# Serum proteins of mice with MRSA pneumonia, CUL4B-deficient and wild-type pooled (1 to 377 of 1131)

Serum was collected from mice given a lung infection with a community-acquired methicillin-resistant Staphylococcus aureus (MRSA) strain. CUL4B-deficient and wild-type animals are considered together. CUL4B is the scaffold of a cullin-RING E3 ubiquitin ligase that the study connects to inflammasome activation and to the host defence against this bacterium.

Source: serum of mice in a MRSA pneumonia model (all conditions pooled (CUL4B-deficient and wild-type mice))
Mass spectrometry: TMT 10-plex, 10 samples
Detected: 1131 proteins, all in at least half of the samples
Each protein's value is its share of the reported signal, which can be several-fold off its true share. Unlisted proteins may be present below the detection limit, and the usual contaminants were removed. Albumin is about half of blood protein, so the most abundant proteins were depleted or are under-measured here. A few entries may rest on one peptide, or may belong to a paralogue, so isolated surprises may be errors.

| gene | protein id | abundance (ppm) |
| --- | --- | --- |
| Pzp | Q61838 | 54000 |
| C3 | P01027 | 50000 |
| Serpina3k | A0A0R4J0I1 | 40000 |
| Tf | Q921I1 | 40000 |
| Mug1 | P28665 | 33000 |
| Apob | E9Q414 | 25000 |
| Serpina1d | Q00897 | 24000 |
| Apoa1 | Q00623 | 22000 |
| Hp | Q61646 | 18000 |
| Alb | P07724 | 18000 |
| Hpx | Q91X72 | 18000 |
| Cp | G3X8Q5 | 16000 |
| Hbb-bs | A8DUK4 | 15000 |
| Cfh | P06909 | 14000 |
| Gc | P21614 | 13000 |
| Fn1 | A0A087WR50 | 13000 |
| C5 | P06684 | 12000 |
| Serpina1e | Q00898 | 12000 |
| Ces1c | P23953 | 12000 |
| Apoa4 | P06728 | 11000 |
| Itih4 | E9PVD2 | 11000 |
| C4b | P01029 | 11000 |
| Plg | P20918 | 11000 |
| Serpina3n | G3X8T9 | 9900 |
| Serpina1c | A0A0R4J0X5 | 9400 |
| Gm20547 | B8JJN0 | 9300 |
| Serpinc1 | P32261 | 9100 |
| Kng1 | A0A0R4J038 | 7700 |
| Thbs1 | Q80YQ1 | 7600 |
| Ighg1 | A0A0A6YWR2 | 7000 |
| Hba-a1 | Q91VB8 | 6800 |
| Itih1 | Q61702 | 6500 |
| C8a | Q8K182 | 6400 |
| Apoh | Q01339 | 6400 |
| Gsn | P13020 | 6200 |
| Cfi | Q61129 | 6100 |
| Afm | O89020 | 6000 |
| Clu | Q06890 | 5900 |
| F2 | P19221 | 5800 |
| Ahsg | P29699 | 5500 |
| Klkb1 | P26262 | 5400 |
| Inhca | Q9DBD0 | 5400 |
| C9 | P06683 | 5300 |
| Itih2 | Q61703 | 5300 |
| Orm1 | Q60590 | 5100 |
| Ighm | A0A075B5P6 | 4900 |
| C7 | D3YXF5 | 4700 |
| C8b | Q8BH35 | 4600 |
| Ighg2b | A0A0A6YVP0 | 4600 |
| Hrg | A0A0R4J039 | 4600 |
| C6 | E9Q6D8 | 4300 |
| Serpinf2 | Q61247 | 4200 |
| Ttr | P07309 | 4200 |
| Pkm | P52480 | 4200 |
| Apoe | P08226 | 3900 |
| Serpina1b | P22599 | 3900 |
| Itih3 | Q61704 | 3800 |
| Mgam | A0A571BF69 | 3600 |
| Qsox1 | Q8BND5 | 3500 |
| Serpina3m | Q03734 | 3400 |
| Actb | P60710 | 3400 |
| F5 | O88783 | 3400 |
| Gpld1 | Q8VCU2 | 3300 |
| Lifr | P42703 | 3300 |
| C4bpa | P08607 | 3100 |
| Serping1 | P97290 | 3100 |
| Vtn | P29788 | 2900 |
| Mup22 | Q4FZE8 | 2900 |
| Azgp1 | Q64726 | 2800 |
| Ighg2c | A0A0A6YY53 | 2700 |
| Tln1 | P26039 | 2700 |
| H2-Q10 | P01898 | 2700 |
| Cfhr4 | E9Q8B5 | 2600 |
| F13b | Q07968 | 2500 |
| Ighg3 | A0A1Y7VJN6 | 2500 |
| Ambp | Q07456 | 2400 |
| C1s1 | E9Q6C2 | 2400 |
| Serpina10 | Q8R121 | 2300 |
| Fetub | Q9QXC1 | 2300 |
| Igha | A0A075B6A3 | 2300 |
| Cpn2 | Q9DBB9 | 2200 |
| Flna | Q8BTM8 | 2100 |
| F10 | O88947 | 2100 |
| Igkc | P01837 | 2000 |
| Il1rap | E9Q6I2 | 1900 |
| Hgfac | Q9R098 | 1900 |
| Serpinf1 | P97298 | 1800 |
| Masp2 | Q91WP0 | 1800 |
| C1ra | Q8CG16 | 1800 |
| Myh9 | Q8VDD5 | 1800 |
| Apod | P51910 | 1700 |
| Vwf | Q8CIZ8 | 1700 |
| Lrg1 | Q91XL1 | 1700 |
| Vcl | Q64727 | 1700 |
| Lum | P51885 | 1700 |
| Serpine2 | Q07235 | 1700 |
| Cd5l | Q9QWK4 | 1700 |
| Cpn1 | Q9JJN5 | 1600 |
| Masp1 | P98064 | 1600 |
| Hspa5 | P20029 | 1600 |
| C8g | Q8VCG4 | 1600 |
| F12 | Q80YC5 | 1600 |
| Serpina6 | Q06770 | 1600 |
| Apoc1 | P34928 | 1600 |
| Crp | P14847 | 1600 |
| Gpx3 | P46412 | 1500 |
| Aldoa | A6ZI44 | 1500 |
| Cpb2 | Q9JHH6 | 1500 |
| Rbp4 | Q00724 | 1500 |
| Agt | A0A5F8MPW1 | 1500 |
| Cfp | P11680 | 1500 |
| Hspa8 | P63017 | 1400 |
| Grn | P28798 | 1400 |
| Serpind1 | P49182 | 1400 |
| AI182371 | A0A2I3BRQ1 | 1300 |
| Vcam1 | P29533 | 1300 |
| Pygm | Q9WUB3 | 1300 |
| Apoc3 | E9QP56 | 1300 |
| Pla2g7 | Q60963 | 1300 |
| Pltp | P55065 | 1300 |
| Ltf | P08071 | 1300 |
| Ces1b | D3Z5G7 | 1200 |
| Btd | A0A0R4J131 | 1200 |
| Saa1 | P05366 | 1200 |
| Proc | P33587 | 1200 |
| Ighv4-1 | A0A075B5R5 | 1200 |
| Fgb | Q8K0E8 | 1200 |
| Ca2 | P00920 | 1200 |
| Pon1 | P52430 | 1200 |
| Kng2 | Q6S9I0 | 1200 |
| Pros1 | Q08761 | 1200 |
| Ppbp | Q9EQI5 | 1100 |
| Apcs | P12246 | 1100 |
| Apoa2 | P09813 | 1100 |
| Tnc | Q80YX1 | 1100 |
| Ace | P09470 | 1100 |
| Fcn1 | O70165 | 1100 |
| Orm2 | P07361 | 1000 |
| Gapdh | A0A0A0MQF6 | 1000 |
| Apom | Q9Z1R3 | 1000 |
| Igkv1-135 | A0A0B4J1H7 | 1000 |
| Saa4 | P31532 | 1000 |
| Myom2 | Q14BI5 | 990 |
| Prdx2 | Q61171 | 980 |
| Lcat | P16301 | 980 |
| Hspa4 | Q3U2G2 | 980 |
| Gp1ba | O35930 | 970 |
| Csf1r | P09581 | 970 |
| Cfl1 | P18760 | 970 |
| Selenop | P70274 | 950 |
| Fga | E9PV24 | 940 |
| Ca1 | P13634 | 940 |
| Cycs | P62897 | 930 |
| B2m | P01887 | 900 |
| P06330 | P06330 | 870 |
| Bche | Q03311 | 860 |
| Postn | Q62009 | 850 |
| Vcp | Q01853 | 850 |
| Psap | K3W4L3 | 840 |
| Eno1 | P17182 | 830 |
| Lcp1 | Q61233 | 830 |
| Ppia | P17742 | 810 |
| Tcn2 | O88968 | 810 |
| Mbl1 | P39039 | 800 |
| Thbs4 | Q9Z1T2 | 800 |
| Ecm1 | Q61508 | 800 |
| Clec3b | Q8CFZ6 | 790 |
| Nrp1 | P97333 | 780 |
| Fgg | Q8VCM7 | 780 |
| Fbln1 | Q08879 | 760 |
| Amy1 | P00687 | 760 |
| Timp3 | P39876 | 750 |
| Habp2 | E9QM92 | 750 |
| Igkv12-41 | P01635 | 740 |
| Saa2 | P05367 | 740 |
| Cpq | Q9WVJ3 | 730 |
| Ighv14-2 | A0A075B5R7 | 720 |
| Igfals | A0A0R4J0S2 | 720 |
| Ighv6-6 | A0A075B5T3 | 720 |
| Ighv1-81 | A0A075B5Y4 | 710 |
| Ckm | P07310 | 710 |
| Proz | Q9CQW3 | 710 |
| Adipoq | Q60994 | 700 |
| Tuba1a | P68369 | 690 |
| F13a1 | Q8BH61 | 680 |
| Pglyrp2 | Q8VCS0 | 680 |
| Tfrc | Q62351 | 670 |
| Ces2e | Q8BK48 | 670 |
| P01644 | P01644 | 660 |
| C1qa | P98086 | 660 |
| Ctsb | P10605 | 660 |
| Igkv8-30 | A0A140T8M3 | 650 |
| Cfd | P03953 | 630 |
| Mup3 | Q3KQQ2 | 620 |
| Albfm1 | F8VQ07 | 620 |
| Mbl2 | P41317 | 620 |
| Cat | P24270 | 610 |
| Pgam2 | O70250 | 610 |
| F9 | P16294 | 590 |
| Mst1 | P26928 | 590 |
| Mup20 | Q5FW60 | 580 |
| Jchain | P01592 | 580 |
| Igkv6-13 | A0A075B5N7 | 580 |
| Lrp1 | A0A0R4J0I9 | 570 |
| Eef1a1 | P10126 | 560 |
| Iglc1 | A0A0G2JE99 | 560 |
| Lbp | Q61805 | 550 |
| Bpgm | P15327 | 550 |
| Spp2 | Q8K1I3 | 550 |
| Efemp1 | Q8BPB5 | 550 |
| Tkt | P40142 | 550 |
| Ldha | A0A1B0GSX0 | 540 |
| Man2b1 | O09159 | 540 |
| Myh1 | Q5SX40 | 530 |
| Hsp90aa1 | P07901 | 530 |
| Ighv5-16 | A0A075B5R0 | 520 |
| Cap1 | P40124 | 510 |
| F7 | P70375 | 510 |
| Ighv1-72 | P06328 | 510 |
| Psma7 | Q9Z2U0 | 500 |
| Ighv2-5 | A0A075B5Q3 | 490 |
| Cfhr1 | Q61406 | 480 |
| Lap3 | Q9CPY7 | 480 |
| Prdx1 | P35700 | 470 |
| Pi16 | Q9ET66 | 470 |
| Blvrb | Q923D2 | 470 |
| Ighv1-22 | A0A075B5U7 | 460 |
| Tpi1 | P17751 | 460 |
| Fermt3 | Q8K1B8 | 450 |
| Igkv8-27 | A0A075B5N4 | 450 |
| H2-Q4 | Q8HWB2 | 450 |
| Ywhaz | P63101 | 450 |
| Flnc | Q8VHX6 | 450 |
| Pfn1 | P62962 | 450 |
| Obp1a | Q9D3H2 | 450 |
| Hsp90b1 | P08113 | 450 |
| P01797 | P01797 | 450 |
| Flt4 | P35917 | 440 |
| Mmrn1 | A0A0N4SVL8 | 440 |
| Sparcl1 | P70663 | 430 |
| Psma4 | Q9R1P0 | 430 |
| Blmh | Q8R016 | 430 |
| Mup1 | A2CEL1 | 430 |
| Tubb4b | P68372 | 420 |
| Ighv1-18 | A0A0A6YXN4 | 420 |
| Ighv6-3 | A0A075B5T2 | 420 |
| Taldo1 | Q93092 | 420 |
| P01654 | P01654 | 410 |
| Slc4a1 | P04919 | 410 |
| Myom3 | A2ABU4 | 410 |
| P4hb | P09103 | 410 |
| Prg4 | E9QQ18 | 410 |
| Cdh5 | P55284 | 410 |
| Gpx1 | P11352 | 410 |
| Psma5 | Q9Z2U1 | 400 |
| Me1 | P06801 | 400 |
| Tpm4 | Q6IRU2 | 400 |
| Ighv7-1 | A0A075B5S2 | 390 |
| Apoc2 | Q05020 | 390 |
| Serpina7 | Q3UEL9 | 390 |
| Tagln2 | Q9WVA4 | 390 |
| Serpina1a | P07758 | 380 |
| Igkv4-70 | A0A0B4J1I5 | 380 |
| Ighv1-77 | A0A0B4J1M0 | 370 |
| Ctsd | P18242 | 370 |
| Psma6 | Q9QUM9 | 370 |
| Ighv1-47 | A0A075B5V8 | 370 |
| 4932438A13Rik | F6RPM4 | 370 |
| Icam1 | P13597 | 370 |
| Ncam1 | E9QB01 | 370 |
| Ctbs | Q8R242 | 370 |
| Igkv8-19 | A0A140T8M4 | 360 |
| Psma1 | Q9R1P4 | 360 |
| Nme1 | P15532 | 360 |
| Igkv9-120 | A0A140T8N0 | 350 |
| P18528 | P18528 | 350 |
| Acta1 | P68134 | 350 |
| Fcgbp | E9Q0B5 | 350 |
| Cela2a | P05208 | 340 |
| Sell | P18337 | 340 |
| Ctsl | P06797 | 340 |
| Sord | Q64442 | 330 |
| Serpina3c | P29621 | 330 |
| Ighv1-82 | A0A0G2JEU7 | 330 |
| Fap | P97321 | 330 |
| Ifnar2 | O35664 | 330 |
| Txn | P10639 | 330 |
| Plek | Q9JHK5 | 330 |
| Pnp | Q543K9 | 320 |
| Gp5 | Q9QZU3 | 320 |
| Pvalb | P32848 | 320 |
| Snca | O55042 | 320 |
| Pgk1 | P09411 | 320 |
| Tubb1 | A2AQ07 | 320 |
| C1qc | Q02105 | 320 |
| Sod1 | P08228 | 320 |
| Psmb1 | O09061 | 320 |
| Pdia3 | P27773 | 320 |
| Colec11 | Q3SXB8 | 310 |
| Wdr1 | O88342 | 310 |
| Iglc2 | Q99JC1 | 310 |
| Tpm1 | Q8BSH3 | 310 |
| Ctsz | Q9WUU7 | 310 |
| Xdh | Q00519 | 310 |
| Uba1 | Q02053 | 310 |
| Bpifa2 | B7ZCG3 | 310 |
| Srgn | P13609 | 300 |
| Igkv8-24 | A0A140T8P5 | 300 |
| Ighv8-8 | A0A0A6YXQ0 | 300 |
| Ighv7-3 | A0A075B5R2 | 300 |
| Gda | Q9R111 | 290 |
| Ighv14-1 | A0A075B5R4 | 290 |
| Mup8 | A2AKN8 | 280 |
| Pcyox1 | Q9CQF9 | 280 |
| Ctrb1 | Q9CR35 | 280 |
| Calr | P14211 | 280 |
| C1qb | P14106 | 280 |
| Ubc | E9Q5F6 | 280 |
| Ighv1-42 | A0A075B5V6 | 280 |
| Ighv1-53 | A0A075B5W3 | 270 |
| Ighv9-3 | A0A0B4J1J5 | 270 |
| Aldob | Q91Y97 | 270 |
| P01679 | P01679 | 270 |
| Ctla2a | P12399 | 270 |
| Igkv1-117 | A0A140T8M0 | 270 |
| Aldh1a1 | P24549 | 270 |
| Ighv3-6 | P18531 | 270 |
| Igfbp4 | P47879 | 260 |
| Igfbp3 | P47878 | 260 |
| Ighv5-12 | A0A075B5Q4 | 260 |
| Col1a1 | P11087 | 250 |
| P01638 | P01638 | 250 |
| Sod3 | O09164 | 250 |
| Apon | G3X9D6 | 250 |
| Psmb4 | P99026 | 250 |
| Ran | P62827 | 250 |
| Psmb3 | Q9R1P1 | 250 |
| P01636 | P01636 | 250 |
| Slpi | E9Q748 | 250 |
| F11 | Q91Y47 | 250 |
| Psmb7 | P70195 | 250 |
| 1700010I14Rik | Q7TPG0 | 240 |
| Man1a1 | P45700 | 240 |
| Eno3 | P21550 | 240 |
| Gpi | P06745 | 240 |
| A2m | Q6GQT1 | 240 |
| Scgb1b20 | E9PWZ2 | 240 |
| Scgb2b20 | J3QK77 | 240 |
| Ighv1-55 | A0A075B5W6 | 240 |
| Tuba4a | A0A0A0MQA5 | 230 |
| Ca3 | P16015 | 230 |
| Rap1a | A0A0G2JDL9 | 230 |
| Pgd | Q9DCD0 | 230 |
| H6pd | Q8CFX1 | 230 |
| Mfap4 | Q9D1H9 | 230 |
| Igkv17-121 | A0A0G2JFA8 | 230 |
| Ighv1-76 | A0A0G2JFE9 | 220 |
| Igkv16-104 | A0A0B4J1I1 | 220 |
| Ccl8 | Q9Z121 | 220 |
| Cfhr2 | Q4LDF6 | 220 |
| Gclm | O09172 | 220 |
| Igkv12-46 | A0A140T8P6 | 220 |
| Igkv4-53 | A0A075B677 | 220 |
| Tmem273 | E9PVZ2 | 220 |
| Coro1a | O89053 | 220 |
| Prdx6 | Q6GT24 | 210 |
| Tgfbi | P82198 | 210 |
| Got1 | P05201 | 210 |
| Chil3 | O35744 | 210 |
| Ltbp1 | A0A3Q4EGK3 | 210 |
| Umod | Q91X17 | 210 |
| Cst3 | P21460 | 210 |
| Lta4h | P24527 | 210 |
| Igkv6-17 | A0A140T8Q3 | 210 |
| Ighv1-61 | P01749 | 200 |
| Psma3 | O70435 | 200 |
| Mmp2 | P33434 | 200 |

The most abundant proteins are liver-made plasma proteins. These include the protease inhibitors pregnancy zone protein, murinoglobulin-1, serine protease inhibitor A3K and the alpha-1-antitrypsins, along with complement C3, serotransferrin and apolipoproteins. Acute-phase proteins such as haptoglobin and serine protease inhibitor A3N are prominent, which fits a systemic response to infection. Hemoglobin chains are also present and may partly reflect hemolysis during sampling.